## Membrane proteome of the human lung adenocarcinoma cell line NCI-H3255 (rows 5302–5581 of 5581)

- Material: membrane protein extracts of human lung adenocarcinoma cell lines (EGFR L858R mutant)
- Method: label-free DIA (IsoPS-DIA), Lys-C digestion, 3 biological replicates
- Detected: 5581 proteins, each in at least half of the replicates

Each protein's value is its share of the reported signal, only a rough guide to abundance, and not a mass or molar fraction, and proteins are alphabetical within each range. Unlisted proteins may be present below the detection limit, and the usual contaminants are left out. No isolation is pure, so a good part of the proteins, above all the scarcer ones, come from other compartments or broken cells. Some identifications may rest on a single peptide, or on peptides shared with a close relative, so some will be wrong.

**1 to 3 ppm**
- AAMP, Angio-associated migratory cell protein; annotated in: cell membrane and cytoplasm
- ABAT, 4-aminobutyrate aminotransferase, mitochondrial; annotated in: mitochondrion
- ABCA1, Phospholipid-transporting ATPase ABCA1; annotated in: cell membrane and endosome
- ACSM4, Acyl-coenzyme A synthetase ACSM4, mitochondrial; annotated in: mitochondrion
- ACTL6A, Actin-like protein 6A; annotated in: nucleus
- ADAMTS12, A disintegrin and metalloproteinase with thrombospondin motifs 12; annotated in: secreted and extracellular space
- ADO, 2-aminoethanethiol dioxygenase
- ADPRS, ADP-ribosylhydrolase ARH3; annotated in: nucleus and cytoplasm
- ALAS1, 5-aminolevulinate synthase, non-specific, mitochondrial; annotated in: mitochondrion
- AMMECR1, Nuclear protein AMMECR1; annotated in: nucleus
- ANKRD13A, Ankyrin repeat domain-containing protein 13A; annotated in: cell membrane and late endosome
- ANXA6, Annexin A6; annotated in: cytoplasm and melanosome
- ANXA8L1, Annexin A8-like protein 1
- AP1S3, AP-1 complex subunit sigma-3; annotated in: Golgi and cytoplasmic vesicle membrane
- APCDD1, Protein APCDD1; annotated in: cell membrane
- ARHGAP17, Rho GTPase-activating protein 17; annotated in: membrane and cytoplasm
- ARHGEF11, Rho guanine nucleotide exchange factor 11; annotated in: cytoplasm and membrane
- ARID1A, AT-rich interactive domain-containing protein 1A; annotated in: nucleus
- ARMCX1, Armadillo repeat-containing X-linked protein 1; annotated in: mitochondrion
- ATG2A, Autophagy-related protein 2 homolog A; annotated in: preautophagosomal structure membrane and lipid droplet
- ATP7B, Copper-transporting ATPase 2; annotated in: Golgi and late endosome
- B3GALT5, Beta-1,3-galactosyltransferase 5; annotated in: Golgi
- BAG3, BAG family molecular chaperone regulator 3; annotated in: nucleus and cytoplasm
- BICD2, Protein bicaudal D homolog 2; annotated in: Golgi and cytoplasm
- BIRC6, Dual E2 ubiquitin-conjugating enzyme/E3 ubiquitin-protein ligase BIRC6; annotated in: Golgi and endosome
- BTAF1, TATA-binding protein-associated factor 172; annotated in: nucleus
- BTN3A2, Butyrophilin subfamily 3 member A2; annotated in: cell membrane
- BTN3A3, Butyrophilin subfamily 3 member A3; annotated in: cell membrane
- C1orf226, Uncharacterized protein C1orf226
- CACTIN, Splicing factor Cactin; annotated in: nucleus and cytoplasm
- CBR4, 3-oxoacyl-[acyl-carrier-protein] reductase; annotated in: mitochondrion
- CCDC18, Coiled-coil domain-containing protein 18; annotated in: cytoplasm and cytoskeleton
- CCNT2, Cyclin-T2; annotated in: cytoplasm and perinuclear region
- CEP131, Centrosomal protein of 131 kDa; annotated in: cytoplasm and cytoskeleton
- CEP170B, Centrosomal protein of 170 kDa protein B; annotated in: cytoplasm and cytoskeleton
- CEP78, Centrosomal protein of 78 kDa; annotated in: cytoplasm and cytoskeleton
- CGGBP1, CGG triplet repeat-binding protein 1; annotated in: nucleus
- CNTNAP3, Contactin-associated protein-like 3; annotated in: cell membrane and secreted
- COG6, Conserved oligomeric Golgi complex subunit 6; annotated in: Golgi
- COMMD2, COMM domain-containing protein 2; annotated in: cytoplasm
- COQ3, Ubiquinone biosynthesis O-methyltransferase, mitochondrial; annotated in: mitochondrion
- COX6A1, Cytochrome c oxidase subunit 6A1, mitochondrial; annotated in: mitochondrion
- COX6B1, Cytochrome c oxidase subunit 6B1; annotated in: mitochondrion
- CSGALNACT1, Chondroitin sulfate N-acetylgalactosaminyltransferase 1; annotated in: Golgi
- CTSL3P, Putative inactive cathepsin L-like protein CTSL3P
- DENND3, DENN domain-containing protein 3; annotated in: cytoplasm
- DGLUCY, D-glutamate cyclase, mitochondrial; annotated in: mitochondrion
- DHX32, Putative pre-mRNA-splicing factor ATP-dependent RNA helicase DHX32; annotated in: nucleus and mitochondrion
- DNAJC15, DnaJ homolog subfamily C member 15; annotated in: mitochondrion
- DYNC2H1, Cytoplasmic dynein 2 heavy chain 1; annotated in: cytoplasm and cytoskeleton
- EHBP1L1, EH domain-binding protein 1-like protein 1; annotated in: endosome
- EPS8L1, Epidermal growth factor receptor kinase substrate 8-like protein 1; annotated in: cytoplasm
- ERLN, Endoregulin; annotated in: endoplasmic reticulum
- FAM135A, Protein FAM135A
- FASTKD3, FAST kinase domain-containing protein 3, mitochondrial; annotated in: mitochondrion
- FBXL2, F-box/LRR-repeat protein 2; annotated in: membrane
- FBXO11, F-box only protein 11; annotated in: nucleus and chromosome
- FECH, Ferrochelatase, mitochondrial; annotated in: mitochondrion
- FMNL1, Formin-like protein 1; annotated in: cytoplasm and cell membrane
- FOXRED2, FAD-dependent oxidoreductase domain-containing protein 2; annotated in: endoplasmic reticulum
- GEMIN2, Gem-associated protein 2; annotated in: nucleus and gem
- GLIPR1, Glioma pathogenesis-related protein 1; annotated in: membrane
- GTF2F2, General transcription factor IIF subunit 2; annotated in: nucleus
- GTF2H3, General transcription factor IIH subunit 3; annotated in: nucleus
- GYG2, Glycogenin-2; annotated in: cytoplasm and nucleus
- H1-3, Histone H1.3; annotated in: nucleus and chromosome
- HERPUD1, Homocysteine-responsive endoplasmic reticulum-resident ubiquitin-like domain member 1 protein; annotated in: endoplasmic reticulum
- HEXIM1, Protein HEXIM1; annotated in: nucleus and cytoplasm
- HJURP, Holliday junction recognition protein; annotated in: nucleus and nucleolus
- HPS6, BLOC-2 complex member HPS6; annotated in: microsome membrane and cytoplasm
- HTRA2, Serine protease HTRA2, mitochondrial; annotated in: mitochondrion and endoplasmic reticulum
- IFIT3, Interferon-induced protein with tetratricopeptide repeats 3; annotated in: cytoplasm and mitochondrion
- IGFBP2, Insulin-like growth factor-binding protein 2; annotated in: secreted
- INPP1, Inositol polyphosphate 1-phosphatase
- IQSEC2, IQ motif and SEC7 domain-containing protein 2; annotated in: cytoplasm
- IVL, Involucrin; annotated in: cytoplasm
- KCNJ15, ATP-sensitive inward rectifier potassium channel 15; annotated in: membrane and cell membrane
- LAMA3, Laminin subunit alpha-3; annotated in: secreted and extracellular space
- LRP12, Low-density lipoprotein receptor-related protein 12; annotated in: membrane and coated pit
- LRSAM1, E3 ubiquitin-protein ligase LRSAM1; annotated in: cytoplasm
- LYPD1, Ly6/PLAUR domain-containing protein 1; annotated in: cell membrane
- MAP3K20, Mitogen-activated protein kinase kinase kinase 20; annotated in: cytoplasm and nucleus
- MAPK8IP3, C-Jun-amino-terminal kinase-interacting protein 3; annotated in: cytoplasm and Golgi
- MBD2, Methyl-CpG-binding domain protein 2; annotated in: nucleus and chromosome
- ME2, NAD-dependent malic enzyme, mitochondrial; annotated in: mitochondrion
- MECP2, Methyl-CpG-binding protein 2; annotated in: nucleus
- MEN1, Menin; annotated in: nucleus
- MGA, MAX gene-associated protein; annotated in: nucleus
- MICU1, Calcium uptake protein 1, mitochondrial; annotated in: mitochondrion
- MKLN1, Muskelin; annotated in: cytoplasm and cytosol
- MNAT1, CDK-activating kinase assembly factor MAT1; annotated in: nucleus
- MPC1, Mitochondrial pyruvate carrier 1; annotated in: mitochondrion
- MPHOSPH10, U3 small nucleolar ribonucleoprotein protein MPP10; annotated in: nucleus and nucleolus
- MRAS, Ras-related protein M-Ras; annotated in: cell membrane
- MRPL30, Large ribosomal subunit protein uL30m; annotated in: mitochondrion
- MRPL40, Large ribosomal subunit protein mL40; annotated in: mitochondrion
- MRPS11, Small ribosomal subunit protein uS11m; annotated in: mitochondrion
- MRPS18B, Small ribosomal subunit protein mS40; annotated in: mitochondrion
- MRPS18C, Small ribosomal subunit protein bS18m; annotated in: mitochondrion
- MRPS2, Small ribosomal subunit protein uS2m; annotated in: mitochondrion
- MRPS25, Small ribosomal subunit protein mS25; annotated in: mitochondrion
- MTERF4, Transcription termination factor 4, mitochondrial; annotated in: mitochondrion
- MYRF, Myelin regulatory factor; annotated in: endoplasmic reticulum and nucleus
- NAGLU, Alpha-N-acetylglucosaminidase; annotated in: lysosome
- NAT1, Arylamine N-acetyltransferase 1; annotated in: cytoplasm
- NCMAP, Noncompact myelin-associated protein; annotated in: cell membrane
- NCOR1, Nuclear receptor corepressor 1; annotated in: nucleus
- NDUFA2, NADH dehydrogenase [ubiquinone] 1 alpha subcomplex subunit 2; annotated in: mitochondrion
- NDUFAF7, Protein arginine methyltransferase NDUFAF7, mitochondrial; annotated in: mitochondrion
- NIPAL3, NIPA-like protein 3; annotated in: membrane
- NOLC1, Nucleolar and coiled-body phosphoprotein 1; annotated in: nucleus and nucleolus
- NPEPL1, Probable aminopeptidase NPEPL1
- NPNT, Nephronectin; annotated in: secreted and extracellular space
- NRP2, Neuropilin-2; annotated in: membrane and secreted
- NUDT9, ADP-ribose pyrophosphatase, mitochondrial; annotated in: mitochondrion
- NUFIP2, FMR1-interacting protein NUFIP2; annotated in: nucleus and cytoplasm
- OLR1, Oxidized low-density lipoprotein receptor 1; annotated in: cell membrane and membrane raft
- P4HA1, Prolyl 4-hydroxylase subunit alpha-1; annotated in: endoplasmic reticulum
- P4HTM, Transmembrane prolyl 4-hydroxylase; annotated in: endoplasmic reticulum
- PARVB, Beta-parvin; annotated in: cell junction and focal adhesion
- PFDN1, Prefoldin subunit 1
- PFDN5, Prefoldin subunit 5; annotated in: nucleus and cytoplasm
- PHLDB2, Pleckstrin homology-like domain family B member 2; annotated in: cytoplasm and cell cortex
- PIP5K1C, Phosphatidylinositol 4-phosphate 5-kinase type-1 gamma; annotated in: cell membrane and endomembrane system
- PISD, Phosphatidylserine decarboxylase proenzyme, mitochondrial; annotated in: mitochondrion and cytoplasm
- PML, Protein PML; annotated in: nucleus and nucleoplasm
- PNPO, Pyridoxine-5'-phosphate oxidase
- POLA1, DNA polymerase alpha catalytic subunit; annotated in: nucleus and cytoplasm
- POLR3C, DNA-directed RNA polymerase III subunit RPC3; annotated in: nucleus
- POP4, Ribonuclease P protein subunit p29; annotated in: nucleus and nucleolus
- PPM1B, Protein phosphatase 1B; annotated in: cytoplasm and cytosol
- PPOX, Protoporphyrinogen oxidase; annotated in: mitochondrion
- PPP4R3B, Serine/threonine-protein phosphatase 4 regulatory subunit 3B; annotated in: cytoplasm and cytoskeleton
- PPP6R1, Serine/threonine-protein phosphatase 6 regulatory subunit 1; annotated in: cytoplasm
- PRKCQ, Protein kinase C theta type; annotated in: cytoplasm and cell membrane
- PSMG2, Proteasome assembly chaperone 2; annotated in: nucleus
- PTGR3, Prostaglandin reductase 3; annotated in: peroxisome
- PYROXD1, Pyridine nucleotide-disulfide oxidoreductase domain-containing protein 1; annotated in: nucleus and cytoplasm
- RAVER1, Ribonucleoprotein PTB-binding 1; annotated in: nucleus and cytoplasm
- RBFOX2/RBFOX1, RNA binding protein fox-1 homolog 2; annotated in: nucleus and cytoplasm
- RBKS, Ribokinase; annotated in: cytoplasm and nucleus
- RBM19, Probable RNA-binding protein 19; annotated in: nucleus and nucleolus
- RECK, Reversion-inducing cysteine-rich protein with Kazal motifs; annotated in: cell membrane
- RGPD8/RGPD5, RANBP2-like and GRIP domain-containing protein 8
- RPAP3, RNA polymerase II-associated protein 3
- RPUSD2, Pseudouridylate synthase RPUSD2
- SCN1B, Sodium channel regulatory subunit beta-1; annotated in: cell membrane and perikaryon
- SERAC1, Protein SERAC1; annotated in: mitochondrion and endoplasmic reticulum
- SERPINB6, Serpin B6; annotated in: cytoplasm
- SERPINE1, Plasminogen activator inhibitor 1; annotated in: secreted
- SF3B5, Splicing factor 3B subunit 5; annotated in: nucleus
- SFSWAP, Splicing factor, suppressor of white-apricot homolog; annotated in: nucleus
- SFTPB, Pulmonary surfactant-associated protein B; annotated in: secreted and extracellular space
- SH3PXD2B, SH3 and PX domain-containing protein 2B; annotated in: cytoplasm and cell projection
- SH3TC2, SH3 domain and tetratricopeptide repeat-containing protein 2
- SLC25A33, Solute carrier family 25 member 33; annotated in: mitochondrion
- SLC35G1, Solute carrier family 35 member G1; annotated in: cell membrane and endoplasmic reticulum
- SLC36A4, Neutral amino acid uniporter 4; annotated in: lysosome
- SLC39A8, Metal cation symporter ZIP8; annotated in: cell membrane and lysosome
- SLC8A1, Sodium/calcium exchanger 1; annotated in: cell membrane
- SMC6, Structural maintenance of chromosomes protein 6; annotated in: nucleus and chromosome
- SNX7, Sorting nexin-7; annotated in: early endosome membrane
- SPTB, Spectrin beta chain, erythrocytic; annotated in: cytoplasm and cytoskeleton
- ST6GAL2, Beta-galactoside alpha-2,6-sialyltransferase 2; annotated in: Golgi
- ST6GALNAC1, Alpha-N-acetylgalactosaminide alpha-2,6-sialyltransferase 1; annotated in: Golgi
- SULF2, Extracellular sulfatase Sulf-2; annotated in: endoplasmic reticulum and Golgi
- TARBP2, RISC-loading complex subunit TARBP2; annotated in: cytoplasm and perinuclear region
- TCAF1, TRPM8 channel-associated factor 1; annotated in: cell membrane
- TGFBRAP1, Transforming growth factor-beta receptor-associated protein 1; annotated in: cytoplasm and early endosome
- THNSL1, Threonine synthase-like 1
- TIMM17A, Mitochondrial import inner membrane translocase subunit Tim17-A; annotated in: mitochondrion
- TIMM22, Mitochondrial import inner membrane translocase subunit Tim22; annotated in: mitochondrion
- TM2D3, TM2 domain-containing protein 3; annotated in: membrane
- TMEM184B, Transmembrane protein 184B; annotated in: membrane
- TMEM201, Transmembrane protein 201; annotated in: nucleus and cytoplasm
- TNIK, TRAF2 and NCK-interacting protein kinase; annotated in: nucleus and cytoplasm
- TOX3/TOX4/TOX, TOX high mobility group box family member 3; annotated in: nucleus
- TPM2, Tropomyosin beta chain; annotated in: cytoplasm and cytoskeleton
- TPT1, Translationally-controlled tumor protein; annotated in: cytoplasm
- TRIOBP, TRIO and F-actin-binding protein; annotated in: nucleus and cytoplasm
- TTC39A, Tetratricopeptide repeat protein 39A
- TYMS, Thymidylate synthase; annotated in: nucleus and cytoplasm
- UAP1L1, UDP-N-acetylhexosamine pyrophosphorylase-like protein 1
- UQCC4, Ubiquinol-cytochrome c reductase complex assembly factor 4; annotated in: mitochondrion
- USP34, Ubiquitin carboxyl-terminal hydrolase 34
- USP46, Ubiquitin carboxyl-terminal hydrolase 46; annotated in: cytoplasm
- UTP23, rRNA-processing protein UTP23 homolog; annotated in: nucleus and nucleolus
- VEZF1, Vascular endothelial zinc finger 1; annotated in: nucleus
- WAPL, Wings apart-like protein homolog; annotated in: nucleus and chromosome
- YEATS4, YEATS domain-containing protein 4; annotated in: nucleus
- ZC3H18, Zinc finger CCCH domain-containing protein 18; annotated in: nucleus
- ZNF207, BUB3-interacting and GLEBS motif-containing protein ZNF207; annotated in: nucleus and chromosome
- ZYX, Zyxin; annotated in: cytoplasm and cytoskeleton
- ZZEF1, Zinc finger ZZ-type and EF-hand domain-containing protein 1

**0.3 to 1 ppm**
- A2ML1, Alpha-2-macroglobulin-like protein 1; annotated in: secreted
- ABCC6, ATP-binding cassette sub-family C member 6; annotated in: basal cell membrane and basolateral cell membrane
- ACAD10, Acyl-CoA dehydrogenase family member 10
- ADAM22, Disintegrin and metalloproteinase domain-containing protein 22; annotated in: cell membrane and cell projection
- ALDH3B1, Aldehyde dehydrogenase family 3 member B1; annotated in: cell membrane
- ARMCX2, Armadillo repeat-containing X-linked protein 2; annotated in: mitochondrion
- AUH, Methylglutaconyl-CoA hydratase, mitochondrial; annotated in: mitochondrion
- BABAM2, BRISC and BRCA1-A complex member 2; annotated in: cytoplasm and nucleus
- BCAS2, Pre-mRNA-splicing factor SPF27; annotated in: nucleus and nucleolus
- C16orf89, UPF0764 protein C16orf89; annotated in: secreted
- CACNB4, Voltage-dependent L-type calcium channel subunit beta-4
- CDCA8, Borealin; annotated in: nucleus and nucleolus
- COQ10B, Coenzyme Q-binding protein COQ10 homolog B, mitochondrial; annotated in: mitochondrion
- CREB3L1, Cyclic AMP-responsive element-binding protein 3-like protein 1; annotated in: endoplasmic reticulum and nucleus
- CTSL, Procathepsin L; annotated in: lysosome and apical cell membrane
- CYP3A5, Cytochrome P450 3A5; annotated in: endoplasmic reticulum and microsome membrane
- DENND2B, DENN domain-containing protein 2B; annotated in: cytoplasm and cell cortex
- DHRS2, Dehydrogenase/reductase SDR family member 2, mitochondrial; annotated in: mitochondrion and nucleus
- DIP2C, Disco-interacting protein 2 homolog C
- DMD, Dystrophin; annotated in: cell membrane and sarcolemma
- FABP7, Fatty acid-binding protein, brain; annotated in: cytoplasm
- FAM136A, Protein FAM136A
- FAM83F, Protein FAM83F; annotated in: cell membrane
- FBXO30, F-box only protein 30
- FOLR1, Folate receptor alpha; annotated in: cell membrane and apical cell membrane
- FOXP4, Forkhead box protein P4; annotated in: nucleus
- FTO, Alpha-ketoglutarate-dependent dioxygenase FTO; annotated in: nucleus and cytoplasm
- GNG7, Guanine nucleotide-binding protein G(I)/G(S)/G(O) subunit gamma-7; annotated in: cell membrane
- GSDME, Gasdermin-E; annotated in: cell membrane and cytoplasm
- KNOP1, Lysine-rich nucleolar protein 1; annotated in: nucleus and nucleolus
- LRRFIP2, Leucine-rich repeat flightless-interacting protein 2
- MAN2B2, Epididymis-specific alpha-mannosidase; annotated in: secreted
- MORF4L1, Mortality factor 4-like protein 1; annotated in: nucleus
- MUC5AC, Mucin-5AC; annotated in: secreted
- MYEF2, Myelin expression factor 2; annotated in: nucleus
- MYZAP, Myocardial zonula adherens protein; annotated in: cytoplasm and cytoskeleton
- NCOR2, Nuclear receptor corepressor 2; annotated in: nucleus
- NPTXR, Neuronal pentraxin receptor; annotated in: membrane
- OPTN, Optineurin; annotated in: cytoplasm and perinuclear region
- PFKFB3, 6-phosphofructo-2-kinase/fructose-2,6-bisphosphatase 3
- PHF6, PHD finger protein 6; annotated in: nucleus and nucleolus
- PLIN2, Perilipin-2; annotated in: membrane and lipid droplet
- PNISR, Arginine/serine-rich protein PNISR; annotated in: nucleus
- PNPLA4, Patatin-like phospholipase domain-containing protein 4; annotated in: mitochondrion
- PPP1R15B, Protein phosphatase 1 regulatory subunit 15B
- PPP2R3C, Serine/threonine-protein phosphatase 2A regulatory subunit B'' subunit gamma; annotated in: nucleus and cytoplasm
- PRPF40B, Pre-mRNA-processing factor 40 homolog B; annotated in: nucleus
- RASA3, Ras GTPase-activating protein 3; annotated in: cell membrane
- RHBDL2, Rhomboid-related protein 2; annotated in: cell membrane
- RIDA, 2-iminobutanoate/2-iminopropanoate deaminase; annotated in: cytoplasm and nucleus
- RNFT2, E3 ubiquitin-protein ligase RNFT2; annotated in: membrane
- RSL24D1, Probable ribosome biogenesis protein RLP24; annotated in: nucleus and nucleolus
- SARS2, Serine--tRNA ligase, mitochondrial; annotated in: mitochondrion
- SLC16A4, Monocarboxylate transporter 5; annotated in: cell membrane
- SLC16A6, Monocarboxylate transporter 7; annotated in: basolateral cell membrane
- SLC25A36, Solute carrier family 25 member 36; annotated in: mitochondrion
- SLC7A6, Y+L amino acid transporter 2; annotated in: cell membrane
- SMAP, Small acidic protein
- SMAP1, Stromal membrane-associated protein 1; annotated in: cell membrane
- SPATA20, Spermatogenesis-associated protein 20; annotated in: secreted
- TATDN1, Deoxyribonuclease TATDN1; annotated in: nucleus
- TIMP3, Metalloproteinase inhibitor 3; annotated in: secreted and extracellular space
- TLCD1, TLC domain-containing protein 1; annotated in: cell membrane
- TMBIM1, Protein lifeguard 3; annotated in: membrane and lysosome
- TMEM30CP, Cell cycle control protein 50C; annotated in: membrane
- TTC21B, Tetratricopeptide repeat protein 21B; annotated in: cytoplasm and cytoskeleton
- TTC27, Tetratricopeptide repeat protein 27
- UBL4A, Ubiquitin-like protein 4A; annotated in: cytoplasm and cytosol
- UQCR10, Cytochrome b-c1 complex subunit 9; annotated in: mitochondrion
- USP54, Ubiquitin carboxyl-terminal hydrolase 54
- WDR45B, WD repeat domain phosphoinositide-interacting protein 3; annotated in: preautophagosomal structure and lysosome
- ZNF93, Zinc finger protein 93; annotated in: nucleus

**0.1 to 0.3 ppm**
- AFAP1L2, Actin filament-associated protein 1-like 2; annotated in: cytoplasm
- CDK5RAP2, CDK5 regulatory subunit-associated protein 2; annotated in: cytoplasm and cytoskeleton
- CLEC9A, C-type lectin domain family 9 member A; annotated in: membrane
- CLIP2, CAP-Gly domain-containing linker protein 2; annotated in: cytoplasm and cytoskeleton
- COL25A1, Collagen alpha-1(XXV) chain; annotated in: membrane
- MBNL2, Muscleblind-like protein 2; annotated in: nucleus and cytoplasm
- NEMP1, Nuclear envelope integral membrane protein 1; annotated in: nucleus
- NUP50, Nuclear pore complex protein Nup50; annotated in: nucleus and nuclear pore complex
- ORC6, Origin recognition complex subunit 6; annotated in: nucleus
- SLC35G2, Solute carrier family 35 member G2; annotated in: cell membrane and cytoplasmic vesicle
- SMARCA2, SWI/SNF-related matrix-associated actin-dependent regulator of chromatin subfamily A member 2; annotated in: nucleus
- TMEM127, Transmembrane protein 127; annotated in: cell membrane and cytoplasm

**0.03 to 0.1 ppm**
- AGA, N(4)-(beta-N-acetylglucosaminyl)-L-asparaginase; annotated in: lysosome
- ZBTB33, Transcriptional regulator Kaiso; annotated in: nucleus and cytoplasm